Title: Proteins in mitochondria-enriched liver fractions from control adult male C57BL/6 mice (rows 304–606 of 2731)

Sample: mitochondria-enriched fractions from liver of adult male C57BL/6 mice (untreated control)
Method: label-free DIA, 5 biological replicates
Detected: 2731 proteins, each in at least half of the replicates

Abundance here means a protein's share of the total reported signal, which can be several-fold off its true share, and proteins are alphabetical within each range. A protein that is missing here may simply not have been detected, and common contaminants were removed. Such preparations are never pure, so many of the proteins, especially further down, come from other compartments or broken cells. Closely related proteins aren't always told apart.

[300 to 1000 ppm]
Aass – Alpha-aminoadipic semialdehyde synthase, mitochondrial [usual location: mitochondrion]
Abat – 4-aminobutyrate aminotransferase, mitochondrial [usual location: mitochondrion]
Abhd14b – Putative protein-lysine deacylase ABHD14B [usual location: cytoplasm and nucleus]
Acadl – Long-chain specific acyl-CoA dehydrogenase, mitochondrial [usual location: mitochondrion]
Acbd5 – Acyl-CoA-binding domain-containing protein 5 [usual location: peroxisome]
Acly – ATP-citrate synthase [usual location: cytoplasm and cytosol]
Aco1 – Cytoplasmic aconitate hydratase [usual location: cytoplasm and cytosol]
Aco2 – Aconitate hydratase, mitochondrial [usual location: mitochondrion]
Acot13 – Acyl-coenzyme A thioesterase 13 [usual location: cytoplasm and cytosol]
Acot3 – Acyl-coenzyme A thioesterase 3 [usual location: peroxisome]
Acsm5 – Acyl-coenzyme A synthetase ACSM5, mitochondrial [usual location: mitochondrion]
Actn2 – Alpha-actinin-2 [usual location: cytoplasm and myofibril]
Agpat2 – 1-acyl-sn-glycerol-3-phosphate acyltransferase beta [usual location: endoplasmic reticulum]
Agxt – Alanine--glyoxylate aminotransferase [usual location: peroxisome and mitochondrion]
Agxt2 – Alanine--glyoxylate aminotransferase 2, mitochondrial [usual location: mitochondrion]
Aifm1 – Apoptosis-inducing factor 1, mitochondrial [usual location: mitochondrion and cytoplasm]
Akr1a1 – Aldo-keto reductase family 1 member A1 [usual location: cytoplasm and cytosol]
Aldh7a1 – Alpha-aminoadipic semialdehyde dehydrogenase [usual location: cytoplasm and cytosol]
Aldh8a1 – 2-aminomuconic semialdehyde dehydrogenase [usual location: cytoplasm]
Aldh9a1 – 4-trimethylaminobutyraldehyde dehydrogenase [usual location: cytoplasm and cytosol]
Apoa1 – Apolipoprotein A-I [usual location: secreted]
Arl8b – ADP-ribosylation factor-like protein 8B [usual location: late endosome membrane and lysosome]
Asl – Argininosuccinate lyase
Aspdh – Aspartate dehydrogenase domain-containing protein
Atp2a2 – Sarcoplasmic/endoplasmic reticulum calcium ATPase 2 [usual location: endoplasmic reticulum and sarcoplasmic reticulum membrane]
Atp5f1d – ATP synthase F(1) complex subunit delta, mitochondrial [usual location: mitochondrion]
Atp5f1e – ATP synthase F(1) complex subunit epsilon, mitochondrial [usual location: mitochondrion]
Atp5mf – ATP synthase F(0) complex subunit f, mitochondrial [usual location: mitochondrion]
Atp5mg – ATP synthase F(0) complex subunit g, mitochondrial [usual location: mitochondrion]
Atp5mk – ATP synthase F(0) complex subunit k, mitochondrial [usual location: mitochondrion]
Atp5pd – ATP synthase peripheral stalk subunit d, mitochondrial [usual location: mitochondrion]
Bckdha – 2-oxoisovalerate dehydrogenase subunit alpha, mitochondrial [usual location: mitochondrion]
Bphl – Serine hydrolase BPHL [usual location: mitochondrion]
C3 – Complement C3 [usual location: secreted and cell surface]
Chdh – Choline dehydrogenase, mitochondrial [usual location: mitochondrion]
Cnpy2 – Protein canopy homolog 2 [usual location: endoplasmic reticulum]
Cox5a – Cytochrome c oxidase subunit 5A, mitochondrial [usual location: mitochondrion]
Cox5b – Cytochrome c oxidase subunit 5B, mitochondrial [usual location: mitochondrion]
Cox7a2 – Cytochrome c oxidase subunit 7A2, mitochondrial [usual location: mitochondrion]
Cox7c – Cytochrome c oxidase subunit 7C, mitochondrial [usual location: mitochondrion]
Cpox – Oxygen-dependent coproporphyrinogen-III oxidase, mitochondrial [usual location: mitochondrion]
Cpq – Carboxypeptidase Q [usual location: endoplasmic reticulum and Golgi]
Cpt1a – Carnitine O-palmitoyltransferase 1, liver isoform [usual location: mitochondrion]
Cpt2 – Carnitine O-palmitoyltransferase 2, mitochondrial [usual location: mitochondrion]
Creg1 – Protein CREG1 [usual location: secreted]
Crot – Peroxisomal carnitine O-octanoyltransferase [usual location: peroxisome]
Cryz – Quinone oxidoreductase [usual location: cytoplasm]
Csad – Cysteine sulfinic acid decarboxylase
Cth – Cystathionine gamma-lyase [usual location: cytoplasm]
Ctsc – Dipeptidyl peptidase 1 [usual location: lysosome]
Cyc1 – Cytochrome c1, heme protein, mitochondrial [usual location: mitochondrion]
Cyp2a4 – Cytochrome P450 2A4 [usual location: endoplasmic reticulum and microsome membrane]
Cyp2c38 – Cytochrome P450 2C38 [usual location: endoplasmic reticulum and microsome membrane]
Cyp2j5 – Cytochrome P450 2J5 [usual location: endoplasmic reticulum and microsome membrane]
Cyp3a25 – Cytochrome P450 3A25 [usual location: endoplasmic reticulum and microsome membrane]
Cyp4f14 – Leukotriene-B4 omega-hydroxylase 3 [usual location: endoplasmic reticulum and microsome membrane]
Cyp4v2 – Cytochrome P450 4V2 [usual location: endoplasmic reticulum]
Cyp51a1 – Lanosterol 14-alpha demethylase [usual location: endoplasmic reticulum and microsome membrane]
Cyp7b1 – Cytochrome P450 7B1 [usual location: endoplasmic reticulum and microsome membrane]
Cyp8b1 – 7-alpha-hydroxycholest-4-en-3-one 12-alpha-hydroxylase [usual location: endoplasmic reticulum and microsome membrane]
Dad1 – Dolichyl-diphosphooligosaccharide--protein glycosyltransferase subunit DAD1 [usual location: endoplasmic reticulum]
Dbt – Lipoamide acyltransferase component of branched-chain alpha-keto acid dehydrogenase complex, mitochondrial [usual location: mitochondrion]
Ddt – D-dopachrome decarboxylase [usual location: cytoplasm]
Ddx3x – ATP-dependent RNA helicase DDX3X [usual location: cell membrane and nucleus]
Dlat – Dihydrolipoyllysine-residue acetyltransferase component of pyruvate dehydrogenase complex, mitochondrial [usual location: mitochondrion]
Dnajb11 – DnaJ homolog subfamily B member 11 [usual location: endoplasmic reticulum]
Dnajc3 – DnaJ homolog subfamily C member 3 [usual location: endoplasmic reticulum]
Dpp7 – Dipeptidyl peptidase 2 [usual location: lysosome and cytoplasmic vesicle]
Ech1 – Delta(3,5)-Delta(2,4)-dienoyl-CoA isomerase, mitochondrial [usual location: mitochondrion and peroxisome]
Echdc2 – Enoyl-CoA hydratase domain-containing protein 2, mitochondrial [usual location: mitochondrion]
Eci2 – Enoyl-CoA delta isomerase 2 [usual location: mitochondrion and peroxisome]
Eif4a1 – Eukaryotic initiation factor 4A-I [usual location: cytoplasm and perinuclear region]
Eif5a – Eukaryotic translation initiation factor 5A-1 [usual location: cytoplasm and nucleus]
Entpd5 – Ectonucleoside triphosphate diphosphohydrolase 5 [usual location: endoplasmic reticulum and secreted]
Erp29 – Endoplasmic reticulum resident protein 29 [usual location: endoplasmic reticulum and melanosome]
Erp44 – Endoplasmic reticulum resident protein 44 [usual location: endoplasmic reticulum]
Faah – Fatty-acid amide hydrolase 1 [usual location: endoplasmic reticulum and Golgi]
Fbp1 – Fructose-1,6-bisphosphatase 1
Fdx1 – Adrenodoxin, mitochondrial [usual location: mitochondrion]
Fech – Ferrochelatase, mitochondrial [usual location: mitochondrion]
Fga – Fibrinogen alpha chain [usual location: secreted]
Fgb – Fibrinogen beta chain [usual location: secreted]
Fgg – Fibrinogen gamma chain [usual location: secreted]
Fkbp2 – Peptidyl-prolyl cis-trans isomerase FKBP2 [usual location: endoplasmic reticulum]
Gc – Vitamin D-binding protein [usual location: secreted]
Glo1 – Lactoylglutathione lyase
Gm2a – Ganglioside GM2 activator [usual location: lysosome]
Grhpr – Glyoxylate reductase/hydroxypyruvate reductase
Gstz1 – Maleylacetoacetate isomerase [usual location: cytoplasm]
H2-D1 – H-2 class I histocompatibility antigen, D-B alpha chain [usual location: membrane]
H4c1 – Histone H4 [usual location: nucleus and chromosome]
Haao – 3-hydroxyanthranilate 3,4-dioxygenase [usual location: cytoplasm and cytosol]
Hacd3 – Very-long-chain (3R)-3-hydroxyacyl-CoA dehydratase 3 [usual location: endoplasmic reticulum]
Hacl1 – 2-hydroxyacyl-CoA lyase 1 [usual location: peroxisome]
Hagh – Hydroxyacylglutathione hydrolase, mitochondrial [usual location: mitochondrion and cytoplasm]
Hdlbp – Vigilin [usual location: cytoplasm and nucleus]
Hibadh – 3-hydroxyisobutyrate dehydrogenase, mitochondrial [usual location: mitochondrion]
Hibch – 3-hydroxyisobutyryl-CoA hydrolase, mitochondrial [usual location: mitochondrion]
Hint2 – Adenosine 5'-monophosphoramidase HINT2 [usual location: mitochondrion]
Hm13 – Signal peptide peptidase [usual location: endoplasmic reticulum and membrane]
Hmgcl – Hydroxymethylglutaryl-CoA lyase, mitochondrial [usual location: mitochondrion and peroxisome]
Hp – Haptoglobin [usual location: secreted]
Hsd17b11 – Estradiol 17-beta-dehydrogenase 11 [usual location: endoplasmic reticulum and lipid droplet]
Hsd17b2 – Estradiol 17-beta-dehydrogenase 2 [usual location: endoplasmic reticulum]
Hsd17b6 – 17-beta-hydroxysteroid dehydrogenase type 6 [usual location: microsome membrane and early endosome membrane]
Hsd17b8 – (3R)-3-hydroxyacyl-CoA dehydrogenase [usual location: mitochondrion]
Hsd3b2 – 3 beta-hydroxysteroid dehydrogenase/Delta 5-->4-isomerase type 2 [usual location: endoplasmic reticulum and mitochondrion]
Hsd3b5 – NADPH-dependent 3-keto-steroid reductase Hsd3b5 [usual location: endoplasmic reticulum and mitochondrion]
Idh2 – Isocitrate dehydrogenase [NADP], mitochondrial [usual location: mitochondrion]
Immt – MICOS complex subunit Mic60 [usual location: mitochondrion]
Iqgap2 – Ras GTPase-activating-like protein IQGAP2
Isoc2a – Isochorismatase domain-containing protein 2A [usual location: cytoplasm and nucleus]
Iyd – Iodotyrosine deiodinase 1 [usual location: cell membrane and cytoplasmic vesicle membrane]
Keg1 – Glycine N-acyltransferase-like protein Keg1 [usual location: cytoplasm and cytoskeleton]
Krt18 – Keratin, type I cytoskeletal 18 [usual location: nucleus and cytoplasm]
Krt8 – Keratin, type II cytoskeletal 8 [usual location: cytoplasm and nucleus]
Lactb2 – Endoribonuclease LACTB2 [usual location: mitochondrion]
Lap3 – Cytosol aminopeptidase [usual location: cytoplasm]
Lgals9 – Galectin-9 [usual location: cytoplasm and nucleus]
Lipa – Lysosomal acid lipase/cholesteryl ester hydrolase [usual location: lysosome]
Lonp2 – Lon protease homolog 2, peroxisomal [usual location: peroxisome]
Lpcat3 – Lysophospholipid acyltransferase 5 [usual location: endoplasmic reticulum]
Lrp1 – Prolow-density lipoprotein receptor-related protein 1 [usual location: cell membrane and membrane]
Ltn1 – E3 ubiquitin-protein ligase listerin [usual location: cytoplasm and cytosol]
Magt1 – Dolichyl-diphosphooligosaccharide--protein glycosyltransferase subunit MAGT1 [usual location: cell membrane and endoplasmic reticulum]
Manf – Mesencephalic astrocyte-derived neurotrophic factor [usual location: secreted and endoplasmic reticulum]
Maoa – Amine oxidase [flavin-containing] A [usual location: mitochondrion]
Mat1a – S-adenosylmethionine synthase isoform type-1
Me1 – NADP-dependent malic enzyme [usual location: cytoplasm]
Mmut – Methylmalonyl-CoA mutase, mitochondrial [usual location: mitochondrion and cytoplasm]
Mogs – Mannosyl-oligosaccharide glucosidase [usual location: endoplasmic reticulum]
Mpst – 3-mercaptopyruvate sulfurtransferase [usual location: cytoplasm and mitochondrion]
Mtarc1 – Mitochondrial amidoxime-reducing component 1 [usual location: mitochondrion and membrane]
Mtatp8 – ATP synthase F(0) complex subunit 8 [usual location: mitochondrion]
Mtch2 – Mitochondrial carrier homolog 2 [usual location: mitochondrion]
Mthfd1 – C-1-tetrahydrofolate synthase, cytoplasmic [usual location: cytoplasm]
Mup3 – Major urinary protein 3 [usual location: secreted]
Ndufa10 – NADH dehydrogenase [ubiquinone] 1 alpha subcomplex subunit 10, mitochondrial [usual location: mitochondrion]
Ndufb10 – NADH dehydrogenase [ubiquinone] 1 beta subcomplex subunit 10 [usual location: mitochondrion]
Ndufs1 – NADH-ubiquinone oxidoreductase 75 kDa subunit, mitochondrial [usual location: mitochondrion]
Ndufs2 – NADH dehydrogenase [ubiquinone] iron-sulfur protein 2, mitochondrial [usual location: mitochondrion]
Ndufv1 – NADH dehydrogenase [ubiquinone] flavoprotein 1, mitochondrial [usual location: mitochondrion]
Nme2 – Nucleoside diphosphate kinase B [usual location: cytoplasm and cell projection]
Nmt2 – Glycylpeptide N-tetradecanoyltransferase 2 [usual location: cytoplasm and membrane]
Nomo1 – BOS complex subunit NOMO1 [usual location: endoplasmic reticulum]
Nsdhl – Sterol-4-alpha-carboxylate 3-dehydrogenase, decarboxylating [usual location: endoplasmic reticulum and lipid droplet]
Ogdh – 2-oxoglutarate dehydrogenase complex component E1 [usual location: mitochondrion and nucleus]
Pa2g4 – Proliferation-associated protein 2G4 [usual location: cytoplasm and nucleus]
Pah – Phenylalanine-4-hydroxylase
Pbld1 – Phenazine biosynthesis-like domain-containing protein 1
Pccb – Propionyl-CoA carboxylase beta chain, mitochondrial [usual location: mitochondrion]
Pcyox1 – Prenylcysteine oxidase 1 [usual location: lysosome]
Pdhb – Pyruvate dehydrogenase E1 component subunit beta, mitochondrial [usual location: mitochondrion]
Pex11a – Peroxisomal membrane protein 11A [usual location: peroxisome]
Pgk1 – Phosphoglycerate kinase 1 [usual location: cytoplasm and cytosol]
Plg – Plasminogen [usual location: secreted]
Pm20d1 – N-fatty-acyl-amino acid synthase/hydrolase PM20D1 [usual location: secreted]
Pon3 – Serum paraoxonase/lactonase 3 [usual location: secreted and extracellular space]
Ppa1 – Inorganic pyrophosphatase [usual location: cytoplasm]
Ppia – Peptidyl-prolyl cis-trans isomerase A [usual location: cytoplasm and secreted]
Prdx4 – Peroxiredoxin-4 [usual location: cytoplasm and endoplasmic reticulum]
Prelp – Prolargin [usual location: secreted and extracellular space]
Prodh – Proline dehydrogenase 1, mitochondrial [usual location: mitochondrion]
Prxl2a – Peroxiredoxin-like 2A [usual location: cytoplasm and secreted]
Pxmp2 – Peroxisomal membrane protein 2 [usual location: peroxisome]
Pzp – Pregnancy zone protein [usual location: secreted]
Rab18 – Ras-related protein Rab-18 [usual location: endoplasmic reticulum and Golgi]
Rab35 – Ras-related protein Rab-35 [usual location: cell membrane and membrane]
Rab7a – Ras-related protein Rab-7a [usual location: cytoplasmic vesicle and phagosome membrane]
Rcn2 – Reticulocalbin-2 [usual location: endoplasmic reticulum]
Rdh11 – Retinol dehydrogenase 11 [usual location: endoplasmic reticulum]
Rdh16 – Retinol dehydrogenase 16 [usual location: endoplasmic reticulum and microsome membrane]
Retsat – All-trans-retinol 13,14-reductase [usual location: endoplasmic reticulum]
Rpl10 – Large ribosomal subunit protein uL16 [usual location: cytoplasm]
Rpl18a – Large ribosomal subunit protein eL20 [usual location: cytoplasm]
Rpl19 – Large ribosomal subunit protein eL19 [usual location: cytoplasm]
Rpl23a – Large ribosomal subunit protein uL23 [usual location: cytoplasm and nucleus]
Rpl28 – Large ribosomal subunit protein eL28 [usual location: cytoplasm]
Rpl35a – Large ribosomal subunit protein eL33 [usual location: cytoplasm]
Rpl36 – Large ribosomal subunit protein eL36 [usual location: cytoplasm and cytosol]
Rpl36a – Large ribosomal subunit protein eL42 [usual location: cytoplasm]
Rplp2 – Large ribosomal subunit protein P2
Rps11 – Small ribosomal subunit protein uS17 [usual location: cytoplasm and nucleus]
Rps21 – Small ribosomal subunit protein eS21 [usual location: cytoplasm and cytosol]
Rps27l – Small ribosomal subunit protein eS27-like
Rps5 – Small ribosomal subunit protein uS7 [usual location: cytoplasm and nucleus]
Rrbp1 – Ribosome-binding protein 1 [usual location: endoplasmic reticulum]
Sacm1l – Phosphatidylinositol-3-phosphatase SAC1 [usual location: endoplasmic reticulum and Golgi]
Scpep1 – Retinoid-inducible serine carboxypeptidase [usual location: secreted]
Sec11a – Signal peptidase complex catalytic subunit SEC11A [usual location: endoplasmic reticulum]
Sec14l2 – SEC14-like protein 2 [usual location: cytoplasm and nucleus]
Sec61a2 – Protein transport protein Sec61 subunit alpha isoform 2 [usual location: endoplasmic reticulum]
Serpina1a – Alpha-1-antitrypsin 1-1 [usual location: secreted]
Serpina1d – Alpha-1-antitrypsin 1-4 [usual location: secreted]
Serpina3k – Serine protease inhibitor A3K [usual location: secreted]
Sigmar1 – Sigma non-opioid intracellular receptor 1 [usual location: nucleus and cytoplasmic vesicle]
Sil1 – Nucleotide exchange factor SIL1 [usual location: endoplasmic reticulum]
Slc25a1 – Tricarboxylate transport protein, mitochondrial [usual location: mitochondrion]
Slc25a10 – Mitochondrial dicarboxylate carrier [usual location: mitochondrion]
Slc25a11 – Mitochondrial 2-oxoglutarate/malate carrier protein [usual location: mitochondrion]
Slc25a15 – Mitochondrial ornithine transporter 1 [usual location: mitochondrion]
Slc25a20 – Mitochondrial carnitine/acylcarnitine carrier protein [usual location: mitochondrion]
Slc25a22 – Mitochondrial glutamate carrier 1 [usual location: mitochondrion]
Sod2 – Superoxide dismutase [Mn], mitochondrial [usual location: mitochondrion]
Stbd1 – Starch-binding domain-containing protein 1 [usual location: preautophagosomal structure membrane and endoplasmic reticulum]
Stt3b – Dolichyl-diphosphooligosaccharide--protein glycosyltransferase subunit STT3B [usual location: endoplasmic reticulum]
Sucla2 – Succinate--CoA ligase [ADP-forming] subunit beta, mitochondrial [usual location: mitochondrion]
Suclg1 – Succinate--CoA ligase [ADP/GDP-forming] subunit alpha, mitochondrial [usual location: mitochondrion]
Suox – Sulfite oxidase, mitochondrial [usual location: mitochondrion]
Surf4 – Surfeit locus protein 4 [usual location: endoplasmic reticulum and Golgi]
Tkfc – Triokinase/FMN cyclase
Tkt – Transketolase
Tmed5 – Transmembrane emp24 domain-containing protein 5 [usual location: endoplasmic reticulum and Golgi]
Tmed9 – Transmembrane emp24 domain-containing protein 9 [usual location: endoplasmic reticulum and Golgi]
Tmem14c – Transmembrane protein 14C [usual location: mitochondrion]
Tmem33 – Transmembrane protein 33 [usual location: endoplasmic reticulum and melanosome]
Tpi1 – Triosephosphate isomerase [usual location: cytoplasm]
Tpp1 – Tripeptidyl-peptidase 1 [usual location: lysosome and melanosome]
Ttr – Transthyretin [usual location: secreted]
Tufm – Elongation factor Tu, mitochondrial [usual location: mitochondrion]
Txn – Thioredoxin [usual location: nucleus and cytoplasm]
Ugt1a9 – UDP-glucuronosyltransferase 1A9 [usual location: endoplasmic reticulum]
Ugt2a2 – UDP-glucuronosyltransferase 2A2 [usual location: membrane]
Uqcr10 – Cytochrome b-c1 complex subunit 9 [usual location: mitochondrion]
Uqcrb – Cytochrome b-c1 complex subunit 7 [usual location: mitochondrion]
Uqcrc2 – Cytochrome b-c1 complex subunit 2, mitochondrial [usual location: mitochondrion]
Uqcrfs1 – Cytochrome b-c1 complex subunit Rieske, mitochondrial [usual location: mitochondrion]
Uqcrq – Cytochrome b-c1 complex subunit 8 [usual location: mitochondrion]
Uroc1 – Urocanate hydratase
Vapa – Vesicle-associated membrane protein-associated protein A [usual location: endoplasmic reticulum and cell membrane]
Vcp – Transitional endoplasmic reticulum ATPase [usual location: cytoplasm and cytosol]
Vdac1 – Non-selective voltage-gated ion channel VDAC1 [usual location: mitochondrion and cell membrane]
Vdac2 – Non-selective voltage-gated ion channel VDAC2 [usual location: mitochondrion and membrane]
Vdac3 – Non-selective voltage-gated ion channel VDAC3 [usual location: mitochondrion and membrane]
Vwa8 – von Willebrand factor A domain-containing protein 8 [usual location: mitochondrion]
Ywhag – 14-3-3 protein gamma [usual location: cytoplasm and cytosol]

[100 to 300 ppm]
Aadat – Kynurenine/alpha-aminoadipate aminotransferase, mitochondrial [usual location: mitochondrion]
Acad8 – Isobutyryl-CoA dehydrogenase, mitochondrial [usual location: mitochondrion]
Acadsb – Short/branched chain specific acyl-CoA dehydrogenase, mitochondrial [usual location: mitochondrion]
Acnat1 – Acyl-coenzyme A amino acid N-acyltransferase 1 [usual location: peroxisome]
Adh5 – Alcohol dehydrogenase class-3 [usual location: cytoplasm]
Adk – Adenosine kinase [usual location: nucleus and cytoplasm]
Agmat – Guanidino acid hydrolase, mitochondrial [usual location: mitochondrion]
Aldh5a1 – Succinate-semialdehyde dehydrogenase, mitochondrial [usual location: mitochondrion]
Apob – Apolipoprotein B-100 [usual location: cytoplasm and secreted]
Atp1a1 – Sodium/potassium-transporting ATPase subunit alpha-1 [usual location: cell membrane and basolateral cell membrane]
Atp6v0d1 – V-type proton ATPase subunit d 1 [usual location: membrane and lysosome]
Auh – Methylglutaconyl-CoA hydratase, mitochondrial [usual location: mitochondrion]
B2m – Beta-2-microglobulin [usual location: secreted]
Ca5a – Carbonic anhydrase 5A, mitochondrial [usual location: mitochondrion]
Cers2 – Ceramide synthase 2 [usual location: endoplasmic reticulum]
Ces1c – Carboxylesterase 1C [usual location: endoplasmic reticulum]
Cisd1 – CDGSH iron-sulfur domain-containing protein 1 [usual location: mitochondrion]
Coq8a – Atypical kinase COQ8A, mitochondrial [usual location: mitochondrion]
Ctsh – Pro-cathepsin H [usual location: lysosome]
Cyp2s1 – Cytochrome P450 2S1 [usual location: endoplasmic reticulum and microsome membrane]
Derl1 – Derlin-1 [usual location: endoplasmic reticulum]
Dhcr24 – Delta(24)-sterol reductase [usual location: endoplasmic reticulum and Golgi]
Erap1 – Endoplasmic reticulum aminopeptidase 1 [usual location: endoplasmic reticulum]
Ethe1 – Persulfide dioxygenase ETHE1, mitochondrial [usual location: cytoplasm and nucleus]
Fasn – Fatty acid synthase [usual location: cytoplasm and melanosome]
Gaa – Lysosomal alpha-glucosidase [usual location: lysosome]
Gatd3 – Glutamine amidotransferase-like class 1 domain-containing protein 3, mitochondrial [usual location: mitochondrion]
Gm4952 – Glycine N-acyltransferase-like protein [usual location: mitochondrion]
Got1 – Aspartate aminotransferase, cytoplasmic [usual location: cytoplasm]
Gusb – Beta-glucuronidase [usual location: lysosome and endoplasmic reticulum]
H2bc7/H2bc14/H2bc3/… – Histone H2B type 1-F/J/L [usual location: nucleus and chromosome]
Lamp1 – Lysosome-associated membrane glycoprotein 1 [usual location: lysosome and endosome membrane]
Lgmn – Legumain [usual location: lysosome]
Lonp1 – Lon protease homolog, mitochondrial [usual location: mitochondrion]
Mccc1 – Methylcrotonoyl-CoA carboxylase subunit alpha, mitochondrial [usual location: mitochondrion]
Mlycd – Malonyl-CoA decarboxylase, mitochondrial [usual location: cytoplasm and mitochondrion]
Mpc2 – Mitochondrial pyruvate carrier 2 [usual location: mitochondrion]
Mpdu1 – Mannose-P-dolichol utilization defect 1 protein [usual location: membrane]
Mydgf – Myeloid-derived growth factor [usual location: secreted and endoplasmic reticulum]
Ndrg2 – Protein NDRG2 [usual location: cytoplasm and perinuclear region]
Ndufa13 – NADH dehydrogenase [ubiquinone] 1 alpha subcomplex subunit 13 [usual location: mitochondrion and nucleus]
Ndufa9 – NADH dehydrogenase [ubiquinone] 1 alpha subcomplex subunit 9, mitochondrial [usual location: mitochondrion]
Ndufc2 – NADH dehydrogenase [ubiquinone] 1 subunit C2 [usual location: mitochondrion]
Ndufs4 – NADH dehydrogenase [ubiquinone] iron-sulfur protein 4, mitochondrial [usual location: mitochondrion]
Nudt19 – Acyl-coenzyme A diphosphatase NUDT19 [usual location: peroxisome]
Pcbp1 – Poly(rC)-binding protein 1 [usual location: nucleus and cytoplasm]
Pdha1 – Pyruvate dehydrogenase E1 component subunit alpha, somatic form, mitochondrial [usual location: mitochondrion]
Pgrmc2 – Membrane-associated progesterone receptor component 2 [usual location: membrane and nucleus]
Preb – Guanine nucleotide-exchange factor SEC12 [usual location: endoplasmic reticulum and nucleus]
Pxmp4 – Peroxisomal membrane protein 4 [usual location: peroxisome]
Qdpr – Dihydropteridine reductase
Rab2a – Ras-related protein Rab-2A [usual location: endoplasmic reticulum and melanosome]
Rab5a – Ras-related protein Rab-5A [usual location: cell membrane and early endosome membrane]
Rdx – Radixin [usual location: cell membrane and cytoplasm]
Rpl21 – Large ribosomal subunit protein eL21 [usual location: cytoplasm and cytosol]
Rps24 – Small ribosomal subunit protein eS24 [usual location: cytoplasm and nucleus]
Sar1b – Small COPII coat GTPase SAR1B [usual location: endoplasmic reticulum and Golgi]
Scarb2 – Lysosome membrane protein 2 [usual location: lysosome]
Sec63 – Translocation protein SEC63 homolog [usual location: endoplasmic reticulum]
Serpina3m – Serine protease inhibitor A3M [usual location: secreted]
Sfxn1 – Sideroflexin-1 [usual location: mitochondrion]
Spcs1 – Signal peptidase complex subunit 1 [usual location: endoplasmic reticulum]
Spcs3 – Signal peptidase complex subunit 3 [usual location: endoplasmic reticulum]
Tmed10 – Transmembrane emp24 domain-containing protein 10 [usual location: endoplasmic reticulum and Golgi]
Tmem19 – Transmembrane protein 19 [usual location: membrane]
Uggt1 – UDP-glucose:glycoprotein glucosyltransferase 1 [usual location: endoplasmic reticulum]
Vapb – Vesicle-associated membrane protein-associated protein B [usual location: endoplasmic reticulum]